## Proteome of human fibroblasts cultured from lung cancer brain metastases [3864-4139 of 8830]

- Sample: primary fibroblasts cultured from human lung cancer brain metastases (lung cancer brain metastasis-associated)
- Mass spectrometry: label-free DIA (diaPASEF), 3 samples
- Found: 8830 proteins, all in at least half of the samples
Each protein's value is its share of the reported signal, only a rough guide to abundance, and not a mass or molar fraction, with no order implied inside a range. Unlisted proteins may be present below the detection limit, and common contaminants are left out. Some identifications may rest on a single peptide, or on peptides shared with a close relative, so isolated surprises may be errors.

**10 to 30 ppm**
gene	accession	protein_name
AAAS	Q9NRG9	Aladin
ABCA8	O94911	ABC-type organic anion transporter ABCA8
ABHD11	Q8NFV4	sn-1-specific diacylglycerol lipase ABHD11
ACOX2	Q99424	Peroxisomal acyl-coenzyme A oxidase 2
ACSF3	Q4G176	Malonate--CoA ligase ACSF3, mitochondrial
AFTPH	Q6ULP2	Aftiphilin
AGAP1	Q9UPQ3	Arf-GAP with GTPase, ANK repeat and PH domain-containing protein 1
AGFG2	O95081	Arf-GAP domain and FG repeat-containing protein 2
AKAP13	Q12802	A-kinase anchor protein 13
AKT2	P31751	RAC-beta serine/threonine-protein kinase
ALG12	Q9BV10	Dol-P-Man:Man(7)GlcNAc(2)-PP-Dol alpha-1,6-mannosyltransferase
ANAPC7	Q9UJX3	Anaphase-promoting complex subunit 7
ARFGEF1	Q9Y6D6	Brefeldin A-inhibited guanine nucleotide-exchange protein 1
ARGLU1	Q9NWB6	Arginine and glutamate-rich protein 1
ARHGAP29	Q52LW3	Rho GTPase-activating protein 29
ARHGEF10	O15013	Rho guanine nucleotide exchange factor 10
ARMH3	Q5T2E6	Armadillo-like helical domain-containing protein 3
ASMTL	O95671	Probable bifunctional dTTP/UTP pyrophosphatase/methyltransferase protein
ATG2B	Q96BY7	Autophagy-related protein 2 homolog B
ATG9A	Q7Z3C6	Autophagy-related protein 9A
ATP9B	O43861	Probable phospholipid-transporting ATPase IIB
BACH1	O14867	Transcription regulator protein BACH1
BCAS3	Q9H6U6	BCAS3 microtubule associated cell migration factor
BICRA	Q9NZM4	BRD4-interacting chromatin-remodeling complex-associated protein
BID	P55957	BH3-interacting domain death agonist
BIN3	Q9NQY0	Bridging integrator 3
BOD1L1	Q8NFC6	Biorientation of chromosomes in cell division protein 1-like 1
BUD31	P41223	Protein BUD31 homolog
BYSL	Q13895	Bystin
C17orf75	Q9HAS0	Protein Njmu-R1
C2CD2	Q9Y426	C2 domain-containing protein 2
C3orf38	Q5JPI3	Uncharacterized protein C3orf38
CAMKK2	Q96RR4	Calcium/calmodulin-dependent protein kinase kinase 2
CCDC134	Q9H6E4	Coiled-coil domain-containing protein 134
CCNK	O75909	Cyclin-K
CDC23	Q9UJX2	Cell division cycle protein 23 homolog
CDKN2A	P42771	Cyclin-dependent kinase inhibitor 2A
CEP43	O95684	Centrosomal protein 43
CGGBP1	Q9UFW8	CGG triplet repeat-binding protein 1
CLCC1	Q96S66	Chloride channel CLIC-like protein 1
CLDN11	O75508	Claudin-11
CNOT9	Q92600	CCR4-NOT transcription complex subunit 9
CNTNAP1	P78357	Contactin-associated protein 1
COG3	Q96JB2	Conserved oligomeric Golgi complex subunit 3
COG4	Q9H9E3	Conserved oligomeric Golgi complex subunit 4
COL5A1	P20908	Collagen alpha-1(V) chain
COPS7B	Q9H9Q2	COP9 signalosome complex subunit 7b
CPD	O75976	Carboxypeptidase D
CPSF3	Q9UKF6	Cleavage and polyadenylation specificity factor subunit 3
CRABP1	P29762	Cellular retinoic acid-binding protein 1
CRADD	P78560	Death domain-containing protein CRADD
CREB1	P16220	Cyclic AMP-responsive element-binding protein 1
CRYZL1	O95825	Quinone oxidoreductase-like protein 1
CTR9	Q6PD62	RNA polymerase-associated protein CTR9 homolog
CYB561A3	Q8NBI2	Lysosomal membrane ascorbate-dependent ferrireductase CYB561A3
CYBC1	Q9BQA9	Cytochrome b-245 chaperone 1
DCPS	Q96C86	m7GpppX diphosphatase
DDI2	Q5TDH0	Protein DDI1 homolog 2
DDX18	Q9NVP1	ATP-dependent RNA helicase DDX18
DDX27	Q96GQ7	Probable ATP-dependent RNA helicase DDX27
DECR2	Q9NUI1	Peroxisomal 2,4-dienoyl-CoA reductase [(3E)-enoyl-CoA-producing]
DHX8	Q14562	ATP-dependent RNA helicase DHX8
DKK3	Q9UBP4	Dickkopf-related protein 3
DNAJC1	Q96KC8	DnaJ homolog subfamily C member 1
DNAJC30	Q96LL9	DnaJ homolog subfamily C member 30, mitochondrial
DTNA	Q9Y4J8	Dystrobrevin alpha
DYM	Q7RTS9	Dymeclin
EFHD1	Q9BUP0	EF-hand domain-containing protein D1
EHBP1L1	Q8N3D4	EH domain-binding protein 1-like protein 1
ELP1	O95163	Elongator complex protein 1
EPHB1	P54762	Ephrin type-B receptor 1
ERCC2	P18074	General transcription and DNA repair factor IIH helicase subunit XPD
ERCC4	Q92889	DNA repair endonuclease XPF
EXOG	Q9Y2C4	Nuclease EXOG, mitochondrial
EXOSC6	Q5RKV6	Exosome complex component MTR3
EXT2	Q93063	Exostosin-2
FADS1	O60427	Acyl-CoA (8-3)-desaturase
FAR1	Q8WVX9	Fatty acyl-CoA reductase 1
FBXL8	Q96CD0	F-box/LRR-repeat protein 8
FBXO30	Q8TB52	F-box only protein 30
FEZ2	Q9UHY8	Fasciculation and elongation protein zeta-2
FNDC3A	Q9Y2H6	Fibronectin type-III domain-containing protein 3A
FZD2	Q14332	Frizzled-2
GDAP2	Q9NXN4	Ganglioside-induced differentiation-associated protein 2
GINM1	Q9NU53	Glycoprotein integral membrane protein 1
GLRX5	Q86SX6	Glutaredoxin-related protein 5, mitochondrial
GNA12	Q03113	Guanine nucleotide-binding protein subunit alpha-12
GSTM4	Q03013	Glutathione S-transferase Mu 4
HAT1	O14929	Histone acetyltransferase type B catalytic subunit
HEATR5A	Q86XA9	HEAT repeat-containing protein 5A
HMCN1	Q96RW7	Hemicentin-1
HMGN3	Q15651	High mobility group nucleosome-binding domain-containing protein 3
HPS6	Q86YV9	BLOC-2 complex member HPS6
HS2ST1	Q7LGA3	Heparan sulfate 2-O-sulfotransferase 1
HSD17B11	Q8NBQ5	Estradiol 17-beta-dehydrogenase 11
HTATIP2	Q9BUP3	Protein HTATIP2
HTATSF1	O43719	17S U2 SnRNP complex component HTATSF1
ICMT	O60725	Protein-S-isoprenylcysteine O-methyltransferase
IFIT2	P09913	Interferon-induced protein with tetratricopeptide repeats 2
IK	Q13123	Protein Red
ILKAP	Q9H0C8	Integrin-linked kinase-associated serine/threonine phosphatase 2C
IPO8	O15397	Importin-8
JPT1	Q9UK76	Jupiter microtubule associated homolog 1
KIAA2013	Q8IYS2	Uncharacterized protein KIAA2013
KIF14	Q15058	Kinesin-like protein KIF14
KIRREL1	Q96J84	Kin of IRRE-like protein 1
KSR1	Q8IVT5	Kinase suppressor of Ras 1
LMTK2	Q8IWU2	Serine/threonine-protein kinase LMTK2
LPAR1	Q92633	Lysophosphatidic acid receptor 1
LRBA	P50851	Lipopolysaccharide-responsive and beige-like anchor protein
LRCH1	Q9Y2L9	Leucine-rich repeat and calponin homology domain-containing protein 1
LRRC1	Q9BTT6	Leucine-rich repeat-containing protein 1
LSG1	Q9H089	Large subunit GTPase 1 homolog
LUM	P51884	Lumican
LYN	P07948	Tyrosine-protein kinase Lyn
LYPLAL1	Q5VWZ2	Lysophospholipase-like protein 1
MANBA	O00462	Beta-mannosidase
MAOA	P21397	Amine oxidase [flavin-containing] A
MAP7D3	Q8IWC1	MAP7 domain-containing protein 3
MARK3	P27448	MAP/microtubule affinity-regulating kinase 3
MCAM	P43121	Cell surface glycoprotein MUC18
MDP1	Q86V88	Magnesium-dependent phosphatase 1
MED15	Q96RN5	Mediator of RNA polymerase II transcription subunit 15
METAP1	P53582	Methionine aminopeptidase 1
MFSD5	Q6N075	Molybdate-anion transporter
MLPH	Q9BV36	Melanophilin
MLST8	Q9BVC4	Target of rapamycin complex subunit LST8
MRPL13	Q9BYD1	Large ribosomal subunit protein uL13m
MRPL2	Q5T653	Large ribosomal subunit protein uL2m
MRPS25	P82663	Small ribosomal subunit protein mS25
MRPS26	Q9BYN8	Small ribosomal subunit protein mS26
MRPS28	Q9Y2Q9	Small ribosomal subunit protein bS1m
MRPS30	Q9NP92	Large ribosomal subunit protein mL65
MT-ND5	P03915	NADH-ubiquinone oxidoreductase chain 5
MTA3	Q9BTC8	Metastasis-associated protein MTA3
MTIF2	P46199	Translation initiation factor IF-2, mitochondrial
MYEF2	Q9P2K5	Myelin expression factor 2
NAA35	Q5VZE5	N-alpha-acetyltransferase 35, NatC auxiliary subunit
NADSYN1	Q6IA69	Glutamine-dependent NAD(+) synthetase
NCOA4	Q13772	Nuclear receptor coactivator 4
NCOA5	Q9HCD5	Nuclear receptor coactivator 5
NELFCD	Q8IXH7	Negative elongation factor C/D
NGLY1	Q96IV0	Peptide-N(4)-(N-acetyl-beta-glucosaminyl)asparagine amidase
NTAN1	Q96AB6	Protein N-terminal asparagine amidohydrolase
NTM	Q9P121	Neurotrimin
NUBP1	P53384	Cytosolic Fe-S cluster assembly factor NUBP1
NUDT16L1	Q9BRJ7	Tudor-interacting repair regulator protein
NUP153	P49790	Nuclear pore complex protein Nup153
NUP35	Q8NFH5	Nucleoporin NUP35
NUP50	Q9UKX7	Nuclear pore complex protein Nup50
OSBPL10	Q9BXB5	Oxysterol-binding protein-related protein 10
OTUD6B	Q8N6M0	Deubiquitinase OTUD6B
OTUD7B	Q6GQQ9	OTU domain-containing protein 7B
OVOS1	Q6IE37	Ovostatin homolog 1
PCID2	Q5JVF3	PCI domain-containing protein 2
PDCL3	Q9H2J4	Phosducin-like protein 3
PGAM5	Q96HS1	Serine/threonine-protein phosphatase PGAM5, mitochondrial
PIGU	Q9H490	GPI-anchor transamidase component PIGU
PIK3C2A	O00443	Phosphatidylinositol 4-phosphate 3-kinase C2 domain-containing subunit alpha
PIK3CA	P42336	Phosphatidylinositol 4,5-bisphosphate 3-kinase catalytic subunit alpha isoform
PKP1	Q13835	Plakophilin-1
PLA2G4A	P47712	Cytosolic phospholipase A2
PLA2R1	Q13018	Secretory phospholipase A2 receptor
PLXDC2	Q6UX71	Plexin domain-containing protein 2
PLXNA1	Q9UIW2	Plexin-A1
PNKP	Q96T60	Bifunctional polynucleotide phosphatase/kinase
PNMA2	Q9UL42	Paraneoplastic antigen Ma2
PPAN	Q9NQ55	Suppressor of SWI4 1 homolog
PPL	O60437	Periplakin
PPP1R8	Q12972	Nuclear inhibitor of protein phosphatase 1
PPP3CC	P48454	Serine/threonine-protein phosphatase 2B catalytic subunit gamma isoform
PPP6R3	Q5H9R7	Serine/threonine-protein phosphatase 6 regulatory subunit 3
PRKAB2	O43741	5'-AMP-activated protein kinase subunit beta-2
PROCR	Q9UNN8	Endothelial protein C receptor
PTGR3	Q8N4Q0	Prostaglandin reductase 3
PTPN9	P43378	Tyrosine-protein phosphatase non-receptor type 9
PWP2	Q15269	Periodic tryptophan protein 2 homolog
PXK	Q7Z7A4	PX domain-containing protein kinase-like protein
QTRT1	Q9BXR0	Queuine tRNA-ribosyltransferase catalytic subunit 1
RAB4A	P20338	Ras-related protein Rab-4A
RABGEF1	Q9UJ41	Rab5 GDP/GTP exchange factor
RABL3	Q5HYI8	Rab-like protein 3
RAD21	O60216	Double-strand-break repair protein rad21 homolog
RALGAPB	Q86X10	Ral GTPase-activating protein subunit beta
RBM12B	Q8IXT5	RNA-binding protein 12B
RBM3	P98179	RNA-binding protein 3
RBM38	Q9H0Z9	RNA-binding protein 38
RBMXL1	Q96E39	RNA binding motif protein, X-linked-like-1
RND3	P61587	Rho-related GTP-binding protein RhoE
RNF126	Q9BV68	E3 ubiquitin-protein ligase RNF126
RPE	Q96AT9	Ribulose-phosphate 3-epimerase
RPS6KA4	O75676	Ribosomal protein S6 kinase alpha-4
RTF2	Q9BY42	Replication termination factor 2
RUFY2	Q8WXA3	RUN and FYVE domain-containing protein 2
SAMD9	Q5K651	Sterile alpha motif domain-containing protein 9
SAP18	O00422	Histone deacetylase complex subunit SAP18
SCYL3	Q8IZE3	Protein-associating with the carboxyl-terminal domain of ezrin
SDAD1	Q9NVU7	Protein SDA1 homolog
SELENOO	Q9BVL4	Protein adenylyltransferase SelO, mitochondrial
SESTD1	Q86VW0	SEC14 domain and spectrin repeat-containing protein 1
SF3B6	Q9Y3B4	Splicing factor 3B subunit 6
SLC15A3	Q8IY34	Solute carrier family 15 member 3
SLC16A6	O15403	Monocarboxylate transporter 7
SLC26A2	P50443	Sulfate transporter
SLC35C1	Q96A29	GDP-fucose transporter 1
SLC35E1	Q96K37	Solute carrier family 35 member E1
SLC49A4	Q96SL1	Solute carrier family 49 member 4
SLC4A2	P04920	Anion exchange protein 2
SLC5A3	P53794	Sodium/myo-inositol cotransporter
SLC6A15	Q9H2J7	Sodium-dependent neutral amino acid transporter B(0)AT2
SLC7A1	P30825	High affinity cationic amino acid transporter 1
SLC9A6	Q92581	Sodium/hydrogen exchanger 6
SMARCAL1	Q9NZC9	SWI/SNF-related matrix-associated actin-dependent regulator of chromatin subfamily A-like protein 1
SMARCC2	Q8TAQ2	SWI/SNF complex subunit SMARCC2
SMG8	Q8ND04	Nonsense-mediated mRNA decay factor SMG8
SNRNP40	Q96DI7	U5 small nuclear ribonucleoprotein 40 kDa protein
SNRPC	P09234	U1 small nuclear ribonucleoprotein C
SNX19	Q92543	Sorting nexin-19
SORBS1	Q9BX66	Sorbin and SH3 domain-containing protein 1
SPATA20	Q8TB22	Spermatogenesis-associated protein 20
SRFBP1	Q8NEF9	Serum response factor-binding protein 1
STARD13	Q9Y3M8	StAR-related lipid transfer protein 13
STARD7	Q9NQZ5	StAR-related lipid transfer protein 7, mitochondrial
STBD1	O95210	Starch-binding domain-containing protein 1
STK11IP	Q8N1F8	Serine/threonine-protein kinase 11-interacting protein
STX18	Q9P2W9	Syntaxin-18
STX6	O43752	Syntaxin-6
SUGP2	Q8IX01	SURP and G-patch domain-containing protein 2
SULT1C2	O00338	Sulfotransferase 1C2
SYT11	Q9BT88	Synaptotagmin-11
TARBP1	Q13395	tRNA (guanosine(18)-2'-O)-methyltransferase TARBP1
TBC1D10A	Q9BXI6	TBC1 domain family member 10A
TBCK	Q8TEA7	TBC domain-containing protein kinase-like protein
THTPA	Q9BU02	Thiamine-triphosphatase
TIMM8A	O60220	Mitochondrial import inner membrane translocase subunit Tim8 A
TLR3	O15455	Toll-like receptor 3
TMBIM6	P55061	Bax inhibitor 1
TMEM167A	Q8TBQ9	Protein kish-A
TMEM179B	Q7Z7N9	Transmembrane protein 179B
TMEM38B	Q9NVV0	Trimeric intracellular cation channel type B
TOR1B	O14657	Torsin-1B
TPRG1L	Q5T0D9	Tumor protein p63-regulated gene 1-like protein
TRIM21	P19474	E3 ubiquitin-protein ligase TRIM21
TRIM71	Q2Q1W2	E3 ubiquitin-protein ligase TRIM71
TRIR	Q9BQ61	Telomerase RNA component interacting RNase
TSR1	Q2NL82	Pre-rRNA-processing protein TSR1 homolog
TTC39B	Q5VTQ0	Tetratricopeptide repeat protein 39B
TUBGCP3	Q96CW5	Gamma-tubulin complex component 3
TVP23B	Q9NYZ1	Golgi apparatus membrane protein TVP23 homolog B
TYK2	P29597	Non-receptor tyrosine-protein kinase TYK2
UBASH3B	Q8TF42	Ubiquitin-associated and SH3 domain-containing protein B
UBP1	Q9NZI7	Upstream-binding protein 1
UEVLD	Q8IX04	Ubiquitin-conjugating enzyme E2 variant 3
UGCG	Q16739	Ceramide glucosyltransferase
UNC13B	O14795	Protein unc-13 homolog B
UQCC2	Q9BRT2	Ubiquinol-cytochrome c reductase complex assembly factor 2
USP8	P40818	Ubiquitin carboxyl-terminal hydrolase 8
UTP15	Q8TED0	U3 small nucleolar RNA-associated protein 15 homolog
VWA8	A3KMH1	von Willebrand factor A domain-containing protein 8
WDR12	Q9GZL7	Ribosome biogenesis protein WDR12
WDR48	Q8TAF3	WD repeat-containing protein 48
WDR5	P61964	WD repeat-containing protein 5
WDR59	Q6PJI9	GATOR2 complex protein WDR59
WDSUB1	Q8N9V3	WD repeat, SAM and U-box domain-containing protein 1
WIPF2	Q8TF74	WAS/WASL-interacting protein family member 2
WIPI2	Q9Y4P8	WD repeat domain phosphoinositide-interacting protein 2
XPC	Q01831	DNA repair protein complementing XP-C cells
XPNPEP3	Q9NQH7	Xaa-Pro aminopeptidase 3
XPO4	Q9C0E2	Exportin-4
YIPF6	Q96EC8	Protein YIPF6
ZC3H14	Q6PJT7	Zinc finger CCCH domain-containing protein 14
ZC3H18	Q86VM9	Zinc finger CCCH domain-containing protein 18
ZFYVE1	Q9HBF4	Zinc finger FYVE domain-containing protein 1
ZFYVE16	Q7Z3T8	Zinc finger FYVE domain-containing protein 16
ZNFX1	Q9P2E3	NFX1-type zinc finger-containing protein 1
ZRANB2	O95218	Zinc finger Ran-binding domain-containing protein 2